# LRPAP1 (LDL receptor related protein associated protein 1) in Canis lupus

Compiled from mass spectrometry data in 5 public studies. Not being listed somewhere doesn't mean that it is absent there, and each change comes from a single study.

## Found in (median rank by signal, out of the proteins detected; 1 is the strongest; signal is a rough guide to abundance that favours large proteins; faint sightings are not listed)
SI-6 cells (Canis lupus familiaris with Influenza A virus)  #810 of 1300 (1 study)
mammary tumor  #1100 of 2000 (1 study)
MDCK cells (Canis lupus familiaris with Influenza A virus)  #890 of 1300 (1 study)
endothelial colony-forming cells  #2900 of 7200 (1 study)

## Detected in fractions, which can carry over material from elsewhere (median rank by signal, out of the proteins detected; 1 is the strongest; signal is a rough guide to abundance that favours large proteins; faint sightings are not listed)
jejunum, mucus  #110 of 3500 (1 study)
duodenum, mucus  #110 of 3300 (1 study)
ileum, mucus  #150 of 3100 (1 study)
distal colon, mucus  #210 of 3600 (1 study)
proximal colon, mucus  #210 of 3200 (1 study)
cecum, mucus  #330 of 2700 (1 study)

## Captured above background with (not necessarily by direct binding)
anti-GFP pull-downs from MDCK-C7 cells expressing tagged human claudins or GFP; claudin 14 pull-down vs GFP alone: 2.4-fold (n=4)
anti-GFP pull-downs from MDCK-C7 cells expressing tagged human claudins or GFP; claudin 15 pull-down vs GFP alone: 3.6-fold (n=4)
anti-GFP pull-downs from MDCK-C7 cells expressing tagged human claudins or GFP; claudin 18.2 pull-down vs GFP alone: 2.1-fold (n=4)